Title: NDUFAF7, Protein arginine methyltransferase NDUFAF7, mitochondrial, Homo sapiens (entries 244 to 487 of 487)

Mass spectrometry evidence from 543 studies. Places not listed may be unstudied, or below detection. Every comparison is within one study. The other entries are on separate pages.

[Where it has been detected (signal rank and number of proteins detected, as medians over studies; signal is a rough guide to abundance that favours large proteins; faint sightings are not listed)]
* HAP1 cells — #3800 of 7100 (8 studies, middle half 3000 to 4000)
* lung endothelial cells — #4200 of 8500 (1 study)
* renal proximal tubular epithelial cells (Homo sapiens with BK polyomavirus) — #4000 of 7500 (1 study)
* A-498 cells — #3900 of 7400 (1 study)
* THP-1 macrophages (Homo sapiens with Vaccinia virus) — #3900 of 7200 (1 study)
* SW1990 cells — #3800 of 7000 (1 study)
* NCI-H929 cells — #4200 of 8500 (1 study)
* SK-N-BE(2) cells (Homo sapiens with Human alphaherpesvirus 3) — #3400 of 5600 (1 study)
* prostate cancer organoids — #3900 of 7100 (1 study)
* iPSC-derived astrocytes (Homo sapiens with JC polyomavirus) — #4000 of 7600 (1 study)
* mobilized peripheral blood CD34+ cells — #4200 of 8300 (1 study)
* renal proximal tubular epithelial cells — #4000 of 7500 (1 study)
* 143B cells — #3100 of 4500 (1 study)
* HPNE cells — #3300 of 4900 (1 study)
* NB4 cells — #3600 of 6000 (1 study)
* SU.86.86 cells — #4100 of 7900 (1 study)
* testis — #3500 of 5700 (1 study)
* HMC3 cells — #4200 of 8100 (2 studies)
* SK-MEL-2 cells — #3800 of 6600 (1 study)
* HMy2.C1R cells — #4100 of 7700 (1 study)
* H460 cells — #3800 of 6500 (1 study)
* SK-N-BE(2) cells — #3800 of 6600 (2 studies, 3200 to 4400)
* differentiated neural progenitor cells — #3600 of 5900 (1 study)
* OE33 cells — #3500 of 5500 (1 study)
* Calu-3 cells — #4000 of 7400 (2 studies, 3100 to 5000)
* synovial fibroblasts — #3600 of 6000 (1 study)
* CD4+ CAR-T cells — #3400 of 5100 (1 study)
* Panc 10.05 cells — #3500 of 5500 (1 study)
* SET-2 cells — #3600 of 5900 (1 study)
* SKOV3-IP1 cells — #3700 of 6300 (1 study)
* melanoma — #4100 of 7400 (2 studies, 3300 to 4900)
* AML cells — #3800 of 6300 (2 studies, 3700 to 3900)
* giant cell tumor of bone cells — #4000 of 7000 (1 study)
* ES-2 cells — #3300 of 4800 (1 study)
* liver metastasis — #4000 of 7000 (1 study)
* skin organoid epidermis — #4000 of 7100 (1 study)
* liver endothelial cells — #4400 of 8400 (1 study)
* hippocampal graft (Homo sapiens with Mus musculus) — #4200 of 7600 (1 study)
* fibroblasts — #4100 of 7200 (2 studies, 4000 to 4100)
* Mono-Mac-6 cells — #3700 of 6000 (1 study)
* Huh7 cells (Homo sapiens with SARS coronavirus) — #3900 of 6500 (1 study)
* Hs 578T cells — #3700 of 5800 (1 study)
* HCT116 cells — #4200 of 7500 (10 studies, middle half 3900 to 4500)
* HPAC cells — #3800 of 6100 (1 study)
* hESC-derived organoids — #4100 of 7200 (1 study)
* LPS141 cells — #3900 of 6600 (1 study)
* glioblastoma cells — #4100 of 7200 (3 studies, 3500 to 6100)
* THP-1 macrophages — #4100 of 7100 (1 study)
* cholangiocytes — #4200 of 7500 (1 study)
* dentate gyrus — #3400 of 4900 (1 study)
* MM6 cells — #3700 of 5900 (1 study)
* H441 cells — #4300 of 7700 (2 studies, 4100 to 4400)
* neural progenitor cells — #4200 of 7500 (2 studies, 3800 to 4600)
* LNCaP AI cells — #4000 of 6700 (1 study)
* bronchial epithelial cells — #3600 of 5500 (1 study)
* leukemic stem/progenitor cells — #4300 of 7800 (1 study)
* cortical organoids — #3800 of 6100 (1 study)
* hippocampus — #3500 of 5000 (2 studies, 3200 to 3700)
* anterior lens capsule — #3600 of 5500 (1 study)
* MelJuSo cells — #4000 of 6700 (1 study)
* NIH:OVCAR-3 cells — #3400 of 4900 (1 study)
* JeKo-1 cells — #3600 of 5500 (1 study)
* cancer-associated fibroblasts — #4000 of 6700 (2 studies, 3700 to 4300)
* CA1 region of hippocampus — #3600 of 5300 (1 study)
* iPSC-derived dopaminergic neurons — #4600 of 8800 (1 study)
* K029A cells — #4000 of 6600 (1 study)
* KG-1a cells — #3800 of 6000 (1 study)
* bronchial epithelial cells (Homo sapiens with Severe acute respiratory syndrome coronavirus 2) — #3600 of 5400 (1 study)
* Jurkat cells — #4300 of 7500 (5 studies, 4200 to 5600)
* DKFZ-BT66 cells — #3700 of 5700 (1 study)
* WM239A cells — #4200 of 7200 (1 study)
* bronchial epithelial cells (Homo sapiens with Severe acute respiratory syndrome-related coronavirus) — #3700 of 5400 (1 study)
* AsPC-1 cells — #4100 of 6700 (1 study)
* microglia — #4200 of 7200 (1 study)
* HFFF-TERT fibroblasts (Homo sapiens with human cytomegalovirus) — #3800 of 5800 (1 study)
* fibroblasts (Homo sapiens with human cytomegalovirus) — #4100 of 6600 (1 study)
* MDA-MB-231 cells — #4800 of 9300 (5 studies, 3100 to 5800)
* synovial membrane — #4200 of 7000 (1 study)
* iPSC-derived neurons — #4500 of 8100 (3 studies, 3000 to 4700)
* osteoblasts — #4200 of 7100 (1 study)
* CD8+ CAR-T cells — #4000 of 6400 (1 study)
* jejunal mucosa — #4100 of 6400 (1 study)
* iPSC-derived myoblasts — #3800 of 5700 (1 study)
* monocyte-derived macrophages — #4000 of 6300 (2 studies, 3900 to 4200)
* LGG275 astrocytoma cells — #3700 of 5300 (1 study)
* ARPE-19 cells — #4600 of 8300 (1 study)
* brain — #4100 of 6300 (1 study)
* OCI-AML2 cells — #4000 of 6100 (1 study)
* enteroids — #4100 of 6300 (1 study)
* HCT-15 cells — #3800 of 5400 (1 study)
* cerebral organoids — #4200 of 6800 (5 studies, 2000 to 5200)
* low-grade serous ovarian carcinoma cell lines — #3800 of 5500 (1 study)
* jejunal enteroids — #4200 of 6700 (1 study)
* ovarian clear cell carcinoma cells — #4000 of 6100 (1 study)
* HaCaT cells (Homo sapiens with Human alphaherpesvirus 1) — #3900 of 5800 (1 study)
* colorectal tumor — #4700 of 8000 (2 studies, 3000 to 6300)
* pancreatic islets — #4300 of 6900 (1 study)
* urothelial cells (Homo sapiens with BK polyomavirus) — #4500 of 7500 (1 study)
* THP-1 cells — #4200 of 6400 (1 study)
* peripheral blood leukemia cells — #3900 of 5600 (1 study)
* HFFF-TERT fibroblasts (Homo sapiens with Human betaherpesvirus 5) — #4600 of 7800 (1 study)
* HUVEC-CS cells — #4000 of 5900 (1 study)
* ovarian tumor — #4500 of 7300 (1 study)
* H1299 cells — #4600 of 7500 (2 studies, 4400 to 4800)
* urothelial cells — #4600 of 7500 (1 study)
* pericytes — #4300 of 6500 (1 study)
* RS4;11 cells — #4000 of 5800 (1 study)
* hepatic stellate cells — #4300 of 6400 (1 study)
* SNU-C5 cells (Homo sapiens with Escherichia coli) — #5100 of 9100 (1 study)
* IMR-90 cells — #4600 of 7500 (1 study)
* lung — #5300 of 9800 (2 studies, 3700 to 6900)
* bone marrow mesenchymal stem cells — #4500 of 7100 (1 study)
* medulloblastoma — #4900 of 8200 (1 study)
* foreskin fibroblasts — #4600 of 7200 (1 study)
* SEM cells — #4900 of 8100 (1 study)
* liver sinusoidal endothelial cells — #4500 of 6800 (1 study)
* OCI-AML3 cells — #4200 of 6000 (1 study)
* medulloblastoma tumor — #4900 of 8300 (1 study)
* SNU-C5 cells — #4900 of 8000 (1 study)
* pericytes (Homo sapiens with Severe acute respiratory syndrome coronavirus 2) — #4400 of 6500 (1 study)
* pericytes (Homo sapiens with Human immunodeficiency virus 1 with Severe acute respiratory syndrome coronavirus 2) — #4400 of 6500 (1 study)
* KM12 cells — #4500 of 6700 (1 study)
* JJN-3 cells — #5000 of 8400 (1 study)
* iPSC-derived midbrain progenitor cells — #4500 of 6700 (1 study)
* TT cells — #5000 of 8100 (1 study)
* BT-549 cells — #4800 of 7500 (1 study)
* HEK293 Flp-In cells — #5100 of 8400 (1 study)
* endothelial colony forming cells — #5100 of 8300 (1 study)
* T-ALL cells — #5000 of 7500 (1 study)
* HFFF2 cells (Homo sapiens with Human betaherpesvirus 5) — #4800 of 6800 (1 study)
* KBM-7 cells — #5100 of 7500 (1 study)
* mammary xenograft tumor (Homo sapiens with Mus musculus) — #5300 of 8100 (1 study)
* iPSC-derived retinal pigment epithelium — #5200 of 7600 (1 study)
* Merkel cell carcinoma xenograft tumor (Homo sapiens with Mus musculus) — #6700 of 11000 (1 study)

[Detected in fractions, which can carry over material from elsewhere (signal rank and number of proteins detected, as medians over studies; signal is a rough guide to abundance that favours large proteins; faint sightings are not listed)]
* K562 cells, mitochondria — #360 of 3100 (1 study)
* HEK293 cells, mitochondria — #790 of 4800 (4 studies, 430 to 1400)
* U2OS cells, mitochondrial membranes — #900 of 3600 (1 study)
* glioblastoma cells, mitochondria-associated membranes — #1300 of 7500 (1 study)
* brain white matter, myelin — #1300 of 4600 (1 study)

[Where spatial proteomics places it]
* mitochondrion — U2OS cells, NCI-H1975 cells, NCI-H2009 cells, NCI-H727 cells, Flp-In 293 cells, MRC-5 cells, fibroblasts, liver, HEK293 cells, SGBS adipocytes, iNeurons, A549 cells

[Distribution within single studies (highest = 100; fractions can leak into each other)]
* biliary tract cancer cell lines 100, autonomic ganglia cancer cell lines 61, soft tissue cancer cell lines 56, upper aerodigestive tract cancer cell lines 55, down to breast cancer cell lines 33
* HCC1569 cells 100, LCC2 cells 78, SK-BR-3 cells 77, MCF7 cells 75, down to HCC1937 cells 53
* induced pluripotent stem cells 100, embryoid bodies 81, foreskin fibroblasts 52
* induced pluripotent stem cells 100, HT-29 cells 87, RKO cells 45
* embryonic stem cells 100, embryoid bodies 77, foreskin fibroblasts 44
* embryonic stem cells 100, embryoid bodies 75, foreskin fibroblasts 54
* HL-60 cells 100, MOLM-13 cells 63, U-937 cells 60, SKM-1 cells 58, down to UT-7 cells 15
* A375 cells 100, G-361 cells 89, RPMI-7951 cells 58, SH-4 cells 48, down to SK-MEL-1 cells 41
* MN-60 cells 100, BE-13 cells 70, PEER cells 63, LC4-1 cells 60, down to A3 cells 27
* KYSE-270 cells 100, COR-L24 cells 54, SU.86.86 cells 42, TT cells 26
* HEK293T cells 100, SK-N-AS cells 98, CAL-33 cells 84, Jurkat cells 39
* U2OS cells 100, HEK293T cells 99, HCT116 cells 48, RPE1 cells 40
* HepG2 cells 100, HuH-6 cells 78, PLC/PRF/5 cells 69, HuH-1 cells 43, down to SNU-387 cells 4
* NCI-H1975 cells 100, SK-MEL-2 cells 99, BLM cells 91, NCI-H2030 cells 85, down to Jurkat cells 41
* PANC-1 cells 100, MIA PaCa-2 cells 77, Panc 10.05 cells 66, SW1990 cells 62, down to AsPC-1 cells 53
* HepG2 cells 100, Huh-6 cells 79, PLC/PRF/5 cells 70, HuH-1 cells 43, down to SNU-387 cells 4
* KURAMOCHI cells 100, OVSAHO cells 84, A2780 cells 78, CaOV3 cells 66, down to JHOC-5 cells 22
* fractions of MDA-MB-231 cells: motile vesicles 100, blebbisomes 70, large extracellular vesicles 22, small extracellular vesicles 17

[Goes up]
* primary B cells isolated from human peripheral blood and cultured | EBV infection (4 days) vs uninfected | 1.6x (n=3)
* primary B cells isolated from human peripheral blood and cultured | EBV infection (7 days) vs uninfected | 1.7x (n=3)
* primary B cells isolated from human peripheral blood and cultured | EBV infection (14 days) vs uninfected | 1.6x (n=3)
* primary B cells isolated from human peripheral blood and cultured | EBV infection (28 days) vs uninfected | 1.7x (n=3)
* surgically resected breast tissue from patients with triple-negative breast cancer | triple-negative breast tumor vs matched adjacent non-tumor tissue | 1.6x (n=9)
* brain microvessels isolated from post-mortem human cortex | development group (neonates and infants) vs children and adults | 60x (n=10)
* adipocytes differentiated in culture from stromal vascular fraction cells of human subcutaneous adipose tissue | rosiglitazone vs solvent control | 3.2x (n=7)
* laser-microdissected epithelial cells from human fallopian tube lesions and high-grade serous carcinoma | invasive carcinoma vs FOXJ1-negative epithelium | 1.9x (n=6)
* patient-derived GNS166 glioma stem cells cultured as adherent neural stem cell cultures | 5 µM FRB44 vs untreated | 1.6x (n=4)
* human NCI-H1299 lung adenocarcinoma cells | PFN1 overexpression vs empty vector | 1.7x (n=3)
* human HCT116 cells with auxin-inducible degron-tagged UPF1 | auxin-induced UPF1 depletion (24 h) vs DMSO | 1.6x (n=4)
* CD34-positive hematopoietic stem cells from mobilized peripheral blood of healthy donors, expanded in vitro | 14 days on 3D PDMS scaffolds vs day 0 | 2x (n=4)
* human Hep3B hepatoma cells with endogenous PNPLA3 (HiBiT-tagged) | PNPLA3-I148M vs wild-type PNPLA3 | 1.3x (n=8)
* human HMC3 microglial cells | Torin2 (24 h) vs DMSO | 1.7x (n=3)
* NP-40-insoluble fraction of human IMR90 lung fibroblasts | replicative senescent vs proliferative | 1.7x (n=4)
* NP-40-insoluble fraction of human IMR90 lung fibroblasts | replicative senescent vs proliferative, both ATP-supplemented | 1.7x (n=4)
* human induced pluripotent stem cells 201B7 vs human dermal fibroblasts HDF1388 in culture | iPSC 201B7 vs parental dermal fibroblasts | 5.6x (n=3)
* human Ff-I01 iPSCs differentiated into hepatocyte-like cells in 2D culture | day 17 of differentiation vs day 0 iPSCs | 2.1x (n=2)
* human Ff-I01 iPSCs differentiated into hepatocyte-like cells in 2D culture | day 21 of differentiation vs day 0 iPSCs | 1.6x (n=3)
* human K029A melanoma cells | chronic BRAF-inhibitor resistant vs parental, both DMSO-treated | 1.3x (n=3)
* human K562 cells with SNORD91A gene inactivated | PMA vs untreated, in SNORD91A-inactivated cells | 1.6x (n=4)
* human PaTu-8902 pancreatic cancer cells | 500 nM brequinar (7 days) vs DMSO | 1.3x (n=3)
* human PaTu-8988T pancreatic cancer cells | 5 uM brequinar (24 h) vs DMSO | 1.3x (n=3)
* human RC-K8 lymphoma cell clones | ZNF217 knockout vs wild type | 1.5x (n=4)
* in vitro differentiated human SGBS adipocytes | rosiglitazone vs DMSO (8 days) | 1.5x (n=3)
* human SH-SY5Y neuroblastoma cells | retinoic acid in 10% FBS for 6 days vs undifferentiated | 2.3x (n=3)
* human SH-SY5Y neuroblastoma cells | retinoic acid then retinoic acid plus TPA in 10% FBS for 6 days vs undifferentiated | 2.2x (n=3)
* human SH-SY5Y neuroblastoma cells | retinoic acid then retinoic acid plus TPA in 3% FBS for 6 days vs undifferentiated | 1.9x (n=3)
* human SH-SY5Y neuroblastoma cells | differentiation for 10 days vs undifferentiated, wild type | 2.1x (n=3)
* vastus lateralis skeletal muscle of adult men | long-term endurance training vs untrained, in men | 1.3x (n=9)
* vastus lateralis skeletal muscle of adult women | long-term endurance training vs untrained, in women | 1.3x (n=8)
* PMA-differentiated human THP-1 macrophages vs human THP-1 cells | PMA-differentiated M0 macrophages vs undifferentiated THP-1 monocytes | 1.8x (n=3)
* chromatin fraction of human U2OS cells | H2O2 (60 min) vs untreated | 2.3x (n=4)

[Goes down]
* human ASC/TERT1 adipose-derived mesenchymal stem cells carrying an empty vector | osteogenic induction for 14 days vs growth medium (day 0), mock control cells | 1.5x (n=3)
* human cerebral organoids derived from stem cells | day 25 vs day 0 of differentiation | 1.4x (n=4)
* human cerebral organoids derived from stem cells | day 43 vs day 0 of differentiation | 1.6x (n=4)
* human cerebral organoids derived from stem cells | day 70 vs day 0 of differentiation | 1.8x (n=4)
* human cerebral organoids derived from stem cells | day 120 vs day 0 of differentiation | 1.8x (n=4)
* 10-week cortical organoids differentiated from human induced pluripotent stem cells vs human induced pluripotent stem cells (UCLiOO017-A-1 line) | cortical organoids (IDMA medium) vs undifferentiated iPSCs | 1.6x (n=3)
* human DU145 prostate cancer cells | GC7 vs untreated | 2.8x (n=3)
* embryoid bodies differentiated from human H9 embryonic stem cells vs human H9 embryonic stem cells | embryoid body differentiation vs undifferentiated stem cells | 1.3x (n=3)
* embryoid bodies differentiated from human HS980 embryonic stem cells vs human HS980 embryonic stem cells | embryoid body differentiation vs undifferentiated stem cells | 1.3x (n=3)
* human HCT116 cells | indisulam (24 h) vs DMSO | 1.6x (n=6)
* human HEK293 cells | ATP5F1B knockout vs wild type | 2.2x (n=3)
* human HEK cells with inducible His-tagged SPG7 | doxycycline-induced SPG7 E409Q vs uninduced (DMSO) | 1.7x (n=5)
* immature hepatocytes (day 16 of differentiation) derived from human embryonic stem cells | HNF4A DNA-binding domain deletion vs wild type, at day 16 | 2.3x (n=4)
* proliferative early-passage human IMR90 lung fibroblasts | hydrogen peroxide (2 h, lysed 24 h later) vs untreated | 2.7x (n=3)
* H9 human embryonic stem cells differentiating into induced neurons by NGN2 induction | day 1 vs day 0 of neuronal differentiation | 1.5x (n=2)
* H9 human embryonic stem cells differentiating into induced neurons by NGN2 induction | day 2 vs day 0 of neuronal differentiation | 2.3x (n=2)
* H9 human embryonic stem cells differentiating into induced neurons by NGN2 induction | day 4 vs day 0 of neuronal differentiation | 2.6x (n=2)
* H9 human embryonic stem cells differentiating into induced neurons by NGN2 induction | day 6 vs day 0 of neuronal differentiation | 3.2x (n=2); this study has 3 more such comparisons
* human iPSC-derived cells carrying doxycycline-inducible NGN2, cultured feeder-free | day 7 of neuronal induction vs undifferentiated iPSCs | 1.5x (n=3)
* human induced pluripotent stem cells differentiated into keratinocytes in culture | passage 0 vs day 17 of differentiation | 1.8x (n=5)
* human KOLF2.1J iPSCs differentiated into neurons in culture | day 7 of neuronal differentiation vs undifferentiated iPSCs | 1.6x (n=5)
* human KOLF2.1J iPSCs differentiated into neurons in culture | day 21 of neuronal differentiation vs undifferentiated iPSCs | 1.7x (n=5)
* human KOLF2.1J iPSCs differentiated into neurons in culture | day 28 of neuronal differentiation vs undifferentiated iPSCs | 1.9x (n=5)
* human Ff-I01 iPSCs differentiated into hepatocyte-like cells in 2D culture | day 4 of differentiation vs day 0 iPSCs | 1.8x (n=2)
* NP-40-soluble proteins of human K562 cells | heat shock (1 h recovery) vs mock shock | 1.3x (n=3)
* human MCF7 breast cancer cells | STARD7 shRNA knockdown vs control shRNA | 1.5x (n=3)
* human MDA-MB-231 triple-negative breast cancer cells | TR-57 (150 nM, 48 h) vs DMSO vehicle | quantified only in DMSO control (n=11)
* human PSN1 pancreatic cancer cells | JNJ-64619178 plus indisulam (96 h) vs DMSO | 2.3x (n=8)
* human ReNcell neural stem cells differentiated into neurons | day 3 vs day 0 of neuronal induction, 2D culture | 1.3x (n=2)
* human ReNcell neural stem cells differentiated into neurons | day 8 vs day 0 of neuronal induction, 2D culture | 1.3x (n=2)
* in vitro differentiated human SGBS adipocytes | 10 µM TBBPA vs DMSO (8 days) | 1.8x (n=4)
* human pluripotent stem cells differentiating into cerebral organoids | 8 days vs 0 min of differentiation | 1.3x (n=4)
* human U251 glioblastoma cells under continuous temozolomide treatment | temozolomide for 6 days vs untreated | 1.5x (n=5)
* human U251 glioblastoma cells under continuous temozolomide treatment | temozolomide for 10 days vs untreated | 1.6x (n=5)
* human U-2 OS osteosarcoma cells | 32 °C vs 37 °C in CPSF6 knockdown cells | 1.6x (n=4)

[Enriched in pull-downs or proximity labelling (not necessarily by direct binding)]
* glutathione-Sepharose pull-downs from human 293T cell lysate | GST-Spike tail (1237-1273) pull-down vs GST alone | quantified only in Full tail (n=3)
* streptavidin pull-downs from human cells expressing miniTurbo-OPTN-GFP | biotin labeling vs no biotin, both after bafilomycin A1 pretreatment | 4.9x (n=4)
* biotinylated DNA pull-downs from nuclear extracts of human glioblastoma stem cells | IQGAP3 promoter region 1 DNA pull-down vs control pull-down | quantified only in promoter region 1 (n=2)
* biotinylated DNA pull-downs from nuclear extracts of human glioblastoma stem cells | IQGAP3 promoter region 2 DNA pull-down vs control pull-down | quantified only in promoter region 2 (n=2)
* antibody-guided proximity-labeling pull-downs from human HEK293T cells | anti-TOMM20 antibody vs control IgG | 27x (n=3)
* streptavidin-bead pull-downs from human HEK293T cell lysate | nucleosome pull-down vs empty beads | quantified only in nucleosome (n=3)
* streptavidin-bead pull-downs from human HEK293T cell lysate | chromatosome (unmodified H1.2) pull-down vs empty beads | quantified only in chromatosome unmodified (n=3)

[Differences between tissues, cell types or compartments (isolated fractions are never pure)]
* Homo sapiens CD4+ T cells | membrane/organelle fraction vs cytosol, resting cells | 5.6x higher (n=3)
* Homo sapiens | fibroblasts vs iPSCs | 1.9x lower (n=3)
* Homo sapiens | foreskin fibroblasts vs H9 embryonic stem cells | 2.3x lower (n=3)
* Homo sapiens | foreskin fibroblasts vs HS980 embryonic stem cells | 1.9x lower (n=3)
* Homo sapiens | HepG2 cells vs PH5CH hepatocytes | 6.1x higher (n=3)
* Homo sapiens | HUVECs vs iPSCs | 3x lower (n=3)
* Homo sapiens | hiPS cells vs HEK293 cells, both carrying inducible KRAB-dCas9 | 3.6x higher (n=3)
* Homo sapiens | KURAMOCHI vs NIHOVCAR3 cells | 2.7x higher (n=6)
* Homo sapiens | liver sinusoidal endothelial cells vs hepatocytes | 3.1x lower (n=3)
* extracellular vesicles from human MDA-MB-231 breast cancer cells | MoVes vs small EVs | 6.2x higher (n=3)
* Homo sapiens | RKO cells vs iPSCs | 2.2x lower (n=3)